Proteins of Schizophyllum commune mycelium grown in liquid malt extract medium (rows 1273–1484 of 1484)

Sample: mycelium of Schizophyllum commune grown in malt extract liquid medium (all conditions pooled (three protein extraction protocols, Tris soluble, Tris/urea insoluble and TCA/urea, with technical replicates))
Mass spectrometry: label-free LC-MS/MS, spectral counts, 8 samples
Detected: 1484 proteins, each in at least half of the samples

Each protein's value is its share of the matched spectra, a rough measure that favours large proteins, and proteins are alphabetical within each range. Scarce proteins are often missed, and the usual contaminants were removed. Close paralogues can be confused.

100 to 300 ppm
A0A2P1N696, Translation elongation factor 1-alpha
SCHCODRAFT_103537, Prefoldin subunit 1 [D8PMK5]
SCHCODRAFT_105073, Ricin B-type lectin domain-containing protein [D8PV42]
SCHCODRAFT_113207, NADH dehydrogenase [ubiquinone] iron-sulfur protein 5 [D8QH62]
SCHCODRAFT_11802, 40S ribosomal protein S30 [D8QBY2]
SCHCODRAFT_16238, BRO1 domain-containing protein [D8Q8B0]
SCHCODRAFT_232559, BTB domain-containing protein [D8PWN6]
SCHCODRAFT_235078, MaoC-like domain-containing protein [D8Q5R2]
SCHCODRAFT_235079, AB hydrolase-1 domain-containing protein [D8Q5R4]
SCHCODRAFT_235733, Uncharacterized protein [D8QAT1]
SCHCODRAFT_235927, FMN hydroxy acid dehydrogenase domain-containing protein [D8Q962]
SCHCODRAFT_255708, H/ACA ribonucleoprotein complex subunit CBF5 [D8PKN5]
SCHCODRAFT_30198, EKC/KEOPS complex subunit GON7 [D8Q8A5]
SCHCODRAFT_34544, DNA-directed RNA polymerases I, II, and III subunit RPABC5 [D8PV54]
SCHCODRAFT_42902, Phosphoglycerate mutase-like protein [D8PMH6]
SCHCODRAFT_45751, MPN domain-containing protein [D8PP33]
SCHCODRAFT_46894, SSD domain-containing protein [D8PKB4]
SCHCODRAFT_47220, DinB-like domain-containing protein [D8PN99]
SCHCODRAFT_51351, Mitochondrial ATP synthase g subunit-domain-containing protein [D8PW31]
SCHCODRAFT_52162, Uncharacterized protein [D8PTZ9]
SCHCODRAFT_52936, Translin [D8PZT6]
SCHCODRAFT_53713, Dynamin protein dnm1 [D8Q2B9]
SCHCODRAFT_55267, C2 domain-containing protein [D8Q5Z5]
SCHCODRAFT_55644, homocitrate synthase [D8Q4Q3]
SCHCODRAFT_56509, Glycoside hydrolase family 31 protein [D8Q664]
SCHCODRAFT_58623, NADP-dependent oxidoreductase domain-containing protein [D8QCH9]
SCHCODRAFT_58952, NmrA-like domain-containing protein [D8QCP2]
SCHCODRAFT_60514, Complex 1 LYR protein domain-containing protein [D8QG07]
SCHCODRAFT_60915, Expressed protein [D8QH11]
SCHCODRAFT_61860, Glycoside hydrolase family 95 protein [D8QJY6]
SCHCODRAFT_66855, BBC1/AIM3 cysteine proteinase-fold domain-containing protein [D8PXE2]
SCHCODRAFT_67156, Thiolase_N domain-containing protein [D8Q3A4]
SCHCODRAFT_68054, SH3 domain-containing protein [D8Q522]
SCHCODRAFT_70229, ER membrane protein complex subunit 1 [D8QF06]
SCHCODRAFT_70767, Carboxylic ester hydrolase [D8QJ39]
SCHCODRAFT_70821, Calcineurin-like phosphoesterase domain-containing protein [D8QIE9]
SCHCODRAFT_71401, Protein transport protein SEC13 [D8QLU8]
SCHCODRAFT_74565, Peptidyl-prolyl cis-trans isomerase [D8PWU4]
SCHCODRAFT_74858, Signal recognition particle 54 kDa protein [D8PTB8]
SCHCODRAFT_75430, dihydroxy-acid dehydratase [D8Q0B6]
SCHCODRAFT_75828, GOLD domain-containing protein [D8Q3D1]
SCHCODRAFT_76079, Major facilitator superfamily (MFS) profile domain-containing protein [D8Q171]
SCHCODRAFT_76354, Phosphoribosylaminoimidazole carboxylase [D8Q2H0]
SCHCODRAFT_77215, Vacuolar protein sorting-associated protein 26 [D8Q7Y6]
SCHCODRAFT_78399, Phosphomethylpyrimidine kinase [D8QCX5]
SCHCODRAFT_78951, Uncharacterized protein [D8QFM5]
SCHCODRAFT_80341, cAMP-dependent protein kinase regulatory subunit [D8PR06]
SCHCODRAFT_83064, PEBP-like protein [D8QD51]
SCHCODRAFT_83758, ABC transporter domain-containing protein [D8PP22]
SCHCODRAFT_84021, Protein kinase domain-containing protein [D8PMF3]
SCHCODRAFT_86026, WD_REPEATS_REGION domain-containing protein [D8QGN5]
SHO1, High osmolarity signaling protein SHO1 [D8PSG0]
URA1, Orotidine 5'-phosphate decarboxylase [P14964]

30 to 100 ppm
PIM1, Lon protease homolog, mitochondrial [D8QIQ7]
SCHCODRAFT_102345, Acid phosphatase [D8PNE1]
SCHCODRAFT_103662, Carbohydrate esterase family 16 protein [D8PN77]
SCHCODRAFT_105822, Ubiquitin thioesterase OTU [D8PSP9]
SCHCODRAFT_106842, NAD(P)-binding domain-containing protein [D8PZT1]
SCHCODRAFT_107630, DUF1772 domain-containing protein [D8Q2X2]
SCHCODRAFT_10910, Ribosomal protein L37 [D8Q2R5]
SCHCODRAFT_109149, Uncharacterized protein [D8Q599]
SCHCODRAFT_109296, Mob1/phocein [D8Q5Q2]
SCHCODRAFT_111319, Aldehyde dehydrogenase domain-containing protein [D8QBQ5]
SCHCODRAFT_111653, Inhibitor I9 domain-containing protein [D8QCR1]
SCHCODRAFT_112920, Helicase ATP-binding domain-containing protein [D8QGD3]
SCHCODRAFT_113290, Expressed protein [D8QHE2]
SCHCODRAFT_114012, BTB domain-containing protein [D8QJI6]
SCHCODRAFT_12893, Vacuolar assembly protein DID2 [D8PS54]
SCHCODRAFT_12992, Actin-related protein Arp4p [D8PKH2]
SCHCODRAFT_13426, Mg-dependent DNase [D8PPQ3]
SCHCODRAFT_13877, Histidine kinase [D8PLR2]
SCHCODRAFT_14491, NADP-dependent oxidoreductase domain-containing protein [D8PSV8]
SCHCODRAFT_14602, Glutathione reductase [D8PTN6]
SCHCODRAFT_15069, NAD(P)-binding domain-containing protein [D8PXU3]
SCHCODRAFT_15322, Dynein light chain [D8Q0Q2]
SCHCODRAFT_16727, HAD-like protein [D8QBF7]
SCHCODRAFT_16732, Glycoside hydrolase family 18 protein [D8QBG7]
SCHCODRAFT_17367, ubiquitinyl hydrolase 1 [D8QG26]
SCHCODRAFT_231457, SnoaL-like domain-containing protein [D8PQ98]
SCHCODRAFT_232563, Uncharacterized protein [D8PWP3]
SCHCODRAFT_232589, ABM domain-containing protein [D8PWT1]
SCHCODRAFT_232705, DUF3074 domain-containing protein [D8PSR8]
SCHCODRAFT_232833, Chromosome segregation in meiosis protein [D8PTC5]
SCHCODRAFT_233533, Uncharacterized protein [D8PX49]
SCHCODRAFT_235099, Enoyl reductase (ER) domain-containing protein [D8Q5U0]
SCHCODRAFT_235165, Carrier domain-containing protein [D8Q639]
SCHCODRAFT_236332, PEBP-like protein [D8QAX8]
SCHCODRAFT_237572, Uncharacterized protein [D8QGC7]
SCHCODRAFT_238831, mRNA export factor GLE1 [D8QLY3]
SCHCODRAFT_255392, Choline_kin_N domain-containing protein [D8PNM7]
SCHCODRAFT_255423, Expressed protein [D8PP41]
SCHCODRAFT_255495, P-loop containing nucleoside triphosphate hydrolase protein [D8PQ61]
SCHCODRAFT_255695, Expressed protein [D8PK98]
SCHCODRAFT_255924, Peptide-N4-(N-acetyl-beta-glucosaminyl)asparagine amidase A [D8PVE2]
SCHCODRAFT_256276, Hemerythrin-like domain-containing protein [D8PTL8]
SCHCODRAFT_256732, Endoplasmic reticulum junction formation protein lunapark [D8Q2X3]
SCHCODRAFT_257430, Calcofluor white hypersensitive protein [D8Q7J4]
SCHCODRAFT_257523, RRM domain-containing protein [D8Q852]
SCHCODRAFT_257533, Arf-GAP domain-containing protein [D8Q881]
SCHCODRAFT_257958, Pesticidal crystal protein cry6Aa [D8QBU9]
SCHCODRAFT_258325, MYND-type domain-containing protein [D8QEX7]
SCHCODRAFT_258848, C2H2-type domain-containing protein [D8QKK2]
SCHCODRAFT_258878, CBM21 domain-containing protein [D8QKW7]
SCHCODRAFT_31488, Glycoside hydrolase family 23 protein [D8Q915]
SCHCODRAFT_39441, DNA-directed RNA polymerase RpoA/D/Rpb3-type domain-containing protein [D8QCE2]
SCHCODRAFT_40585, Carboxypeptidase [D8Q8Y8]
SCHCODRAFT_41115, Transcription factor TAFII-31 [D8PJX3]
SCHCODRAFT_41145, Endo-beta-1,4-glucanase D [D8QBP8]
SCHCODRAFT_41297, RSN1_7TM domain-containing protein [D8PU15]
SCHCODRAFT_41462, Mitochondrial intermembrane space import and assembly protein 40 [D8QC75]
SCHCODRAFT_41941, Zinc finger CHCC-type domain-containing protein [D8PQ75]
SCHCODRAFT_46733, Mitochondrial genome maintenance protein MGM101 [D8PQE3]
SCHCODRAFT_47552, Aminodeoxychorismate lyase [D8PQD0]
SCHCODRAFT_49105, Amidohydrolase-related domain-containing protein [D8PMY5]
SCHCODRAFT_50017, Mitochondrial ATP synthase epsilon chain domain-containing protein [D8PUC9]
SCHCODRAFT_50033, deoxyribose-phosphate aldolase [D8PTY1]
SCHCODRAFT_50046, Electron transfer flavoprotein-ubiquinone oxidoreductase [D8PVE4]
SCHCODRAFT_52038, Rhamnolipids biosynthesis 3-oxoacyl-[acyl-carrier-protein] reductase [D8PUP3]
SCHCODRAFT_52066, NADP-dependent oxidoreductase domain-containing protein [D8PU90]
SCHCODRAFT_52195, Protein kinase domain-containing protein [D8PSP1]
SCHCODRAFT_52512, Ste6-like protein [D8PXA9]
SCHCODRAFT_53030, Roadblock/LAMTOR2 domain-containing protein [D8PZJ8]
SCHCODRAFT_53750, SMP-30/Gluconolactonase/LRE-like region domain-containing protein [D8Q224]
SCHCODRAFT_54540, TPR_REGION domain-containing protein [D8Q0U2]
SCHCODRAFT_55142, Uncharacterized protein [D8Q5J0]
SCHCODRAFT_55233, Uncharacterized protein [D8Q3P8]
SCHCODRAFT_55485, Copper transport protein [D8Q5H1]
SCHCODRAFT_56278, MICOS complex subunit MIC10 [D8Q8B1]
SCHCODRAFT_57029, NAD(P)-binding domain-containing protein [D8Q7A1]
SCHCODRAFT_57608, Acid phosphatase [D8Q8H9]
SCHCODRAFT_57962, Bacterial surface antigen (D15) domain-containing protein [D8Q994]
SCHCODRAFT_58492, Protein kinase domain-containing protein [D8QCI1]
SCHCODRAFT_58515, LSM domain-containing protein [D8QCI7]
SCHCODRAFT_59528, Peptide hydrolase [D8QDT6]
SCHCODRAFT_60088, AP complex subunit beta [D8QFG0]
SCHCODRAFT_60357, Methyltransferase domain-containing protein [D8QEZ1]
SCHCODRAFT_60480, FAD dependent oxidoreductase domain-containing protein [D8QF64]
SCHCODRAFT_60518, PH domain-containing protein [D8QGG1]
SCHCODRAFT_60918, non-reducing end alpha-L-arabinofuranosidase [D8QGY8]
SCHCODRAFT_61140, CBS domain-containing protein [D8QHC4]
SCHCODRAFT_61492, Glucose-methanol-choline oxidoreductase C-terminal domain-containing protein [D8QIR1]
SCHCODRAFT_61612, 2,4-dienoyl-CoA reductase [(3E)-enoyl-CoA-producing] [D8QJC8]
SCHCODRAFT_61933, Isochorismatase-like domain-containing protein [D8QJY2]
SCHCODRAFT_61940, SMP-30/Gluconolactonase/LRE-like region domain-containing protein [D8QJY0]
SCHCODRAFT_62284, Malic enzyme [D8QKY0]
SCHCODRAFT_62676, Enoyl reductase (ER) domain-containing protein [D8QLZ7]
SCHCODRAFT_63805, Ubiquitin carboxyl-terminal hydrolase [D8PLG1]
SCHCODRAFT_64045, GTP-binding protein RAB5 [D8PMM0]
SCHCODRAFT_64323, Major facilitator superfamily (MFS) profile domain-containing protein [D8PP90]
SCHCODRAFT_64476, Nudix hydrolase domain-containing protein [D8PQ71]
SCHCODRAFT_65141, 40S ribosomal protein S29 [D8PLN6]
SCHCODRAFT_65338, Insulin-degrading enzyme [D8PV33]
SCHCODRAFT_65610, 3-hydroxyisobutyrate dehydrogenase [D8PVZ3]
SCHCODRAFT_65704, Cc.Cdc5 protein [D8PW90]
SCHCODRAFT_65782, Uncharacterized protein [D8PWH1]
SCHCODRAFT_66428, Glutathione synthetase [D8PYY9]
SCHCODRAFT_66645, Piwi domain-containing protein [D8PZT7]
SCHCODRAFT_67662, Yeast cell wall synthesis Kre9/Knh1-like N-terminal domain-containing protein [D8Q274]
SCHCODRAFT_68004, Phospholipase/carboxylesterase/thioesterase domain-containing protein [D8Q4U0]
SCHCODRAFT_68444, Pre-mRNA-splicing factor PRP46 [D8Q7D6]
SCHCODRAFT_69082, HCP-like protein [D8Q9S6]
SCHCODRAFT_69701, W2 domain-containing protein [D8QCN9]
SCHCODRAFT_70673, Translocation protein SEC62 [D8QHJ7]
SCHCODRAFT_71017, MHD domain-containing protein [D8QJU9]
SCHCODRAFT_71055, peptidylprolyl isomerase [D8QK87]
SCHCODRAFT_71214, DUF2235 domain-containing protein [D8QL12]
SCHCODRAFT_72450, Ras-domain-containing protein [D8PL17]
SCHCODRAFT_72682, Uncharacterized protein [D8PMG5]
SCHCODRAFT_73257, WD_REPEATS_REGION domain-containing protein [D8PQP7]
SCHCODRAFT_73964, GED domain-containing protein [D8PUY9]
SCHCODRAFT_73974, Pre-rrna processing protein [D8PUZ5]
SCHCODRAFT_74188, Ubiquitin fusion degradation protein 1 [D8PVP6]
SCHCODRAFT_74444, WD_REPEATS_REGION domain-containing protein [D8PWF2]
SCHCODRAFT_74545, phosphoserine transaminase [D8PWS3]
SCHCODRAFT_76159, WD_REPEATS_REGION domain-containing protein [D8Q1J6]
SCHCODRAFT_77406, FCP1 homology domain-containing protein [D8Q8J8]
SCHCODRAFT_77705, Phospholipid:diacylglycerol acyltransferase [D8Q9Q9]
SCHCODRAFT_77980, BAR domain-containing protein [D8QB98]
SCHCODRAFT_78726, Translation initiation factor eIF4e [D8QEA3]
SCHCODRAFT_78801, Uncharacterized protein [D8QEL3]
SCHCODRAFT_79108, HAD-like domain-containing protein [D8QGN0]
SCHCODRAFT_79776, Vacuolar protein sorting-associated protein 27 [D8QKQ2]
SCHCODRAFT_79797, Glycoside hydrolase family 18 protein [D8QKW4]
SCHCODRAFT_80706, Carbohydrate kinase PfkB domain-containing protein [D8PNU0]
SCHCODRAFT_80751, Mitochondrial DNA replication protein YHM2 [D8PPM6]
SCHCODRAFT_81470, Glycosyltransferase family 15 protein [D8PSZ2]
SCHCODRAFT_81758, VWFA domain-containing protein [D8PX79]
SCHCODRAFT_81969, Calcineurin-like phosphoesterase domain-containing protein [D8Q0M9]
SCHCODRAFT_82290, Expressed protein [D8Q521]
SCHCODRAFT_82427, ENTH domain-containing protein [D8Q737]
SCHCODRAFT_82436, Xanthine/uracil permease [D8Q765]
SCHCODRAFT_82470, Glycosyltransferase family 15 protein [D8Q7I4]
SCHCODRAFT_82500, ER membrane protein complex subunit 2 [D8Q7S7]
SCHCODRAFT_83146, U5 small nuclear ribonucleoprotein 200 kDa helicase [D8QDY7]
SCHCODRAFT_83253, DNA-directed RNA polymerase subunit beta [D8QFI5]
SCHCODRAFT_83304, Expressed protein [D8QG90]
SCHCODRAFT_83569, Trafficking protein particle complex subunit [D8QKI9]
SCHCODRAFT_83913, Eukaryotic translation initiation factor 3 subunit F [D8PJV7]
SCHCODRAFT_83983, Regulator of G protein signaling [D8PLJ1]
SCHCODRAFT_84072, Endoplasmic reticulum protein [D8PN64]
SCHCODRAFT_84311, Vacuolar protein 8 [D8PL52]
SCHCODRAFT_84441, Imidazoleglycerol-phosphate dehydratase [D8PVV2]
SCHCODRAFT_84461, Autophagy-related protein 27 [D8PW39]
SCHCODRAFT_84813, pyridoxal 5'-phosphate synthase [D8Q0C2]
SCHCODRAFT_84907, dTMP kinase [D8Q2T3]
SCHCODRAFT_85193, RRM domain-containing protein [D8Q4M6]
SCHCODRAFT_85551, Ubiquitin carboxyl-terminal hydrolase [D8Q9H8]
SCHCODRAFT_85593, Ubiquitin-like modifier HUB1 [D8QA10]
SCHCODRAFT_85684, DUF3844 domain-containing protein [D8QBC9]
SCHCODRAFT_85966, Hemerythrin-like domain-containing protein [D8QFG7]
SCHCODRAFT_9747, Mitochondrial import receptor subunit TOM20 [D8PQI1]
SCHCODRAFT_9823, Cytochrome P450 [D8PS42]